Title: MICOS complex subunit MIC13 (MICOS13) in Sus scrofa

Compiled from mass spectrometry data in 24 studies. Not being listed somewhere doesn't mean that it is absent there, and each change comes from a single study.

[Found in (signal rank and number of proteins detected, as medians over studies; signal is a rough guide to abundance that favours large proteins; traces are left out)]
- oocytes | no. 38 of 1700 (1 study)
- heart left ventricle | no. 460 of 2400 (2 studies, 290 to 630)
- sperm | no. 400 of 1500 (2 studies, 280 to 510)
- sperm | no. 460 of 1700 (1 study)
- heart | no. 480 of 1700 (3 studies, 270 to 530)
- longissimus dorsi muscle | no. 850 of 5100 (1 study)
- caudate nucleus | no. 900 of 5100 (1 study)
- pancreatic ductal organoids | no. 1200 of 8300 (1 study)
- lung | no. 940 of 4600 (1 study)
- liver | no. 1100 of 5600 (1 study)
- skeletal muscle | no. 720 of 2100 (3 studies, 360 to 1200)
- skeletal muscle (thigh) | no. 800 of 1700 (1 study)
- granulosa cells | no. 1100 of 3100 (1 study)
- skeletal muscle (upper arm) | no. 860 of 1600 (1 study)
- lung | no. 1800 of 6100 (1 study)
- cerebral cortex | no. 1600 of 4600 (1 study)
- kidney | no. 1400 of 3300 (1 study)
- pancreas | no. 2000 of 6500 (2 studies, 960 to 3100)
- cecum | no. 1500 of 3500 (1 study)
- anterior pituitary cells | no. 2100 of 6400 (1 study)
- proximal colon | no. 1600 of 3500 (1 study)
- duodenum | no. 2000 of 3500 (1 study)
- adenohypophysis | no. 1800 of 2600 (1 study)

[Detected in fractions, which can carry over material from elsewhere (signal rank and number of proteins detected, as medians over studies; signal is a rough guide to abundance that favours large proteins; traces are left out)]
- gastric parietal cells, stimulation-associated vesicles | no. 580 of 2400 (1 study)
- gastric parietal cells, tubulovesicles | no. 700 of 2400 (1 study)

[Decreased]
- Duchenne muscular dystrophy model (DMD exon 52 deletion) vs wild type [skeletal muscle (tibialis cranialis) of 3.5-month-old pigs]: 1.7x (n=3)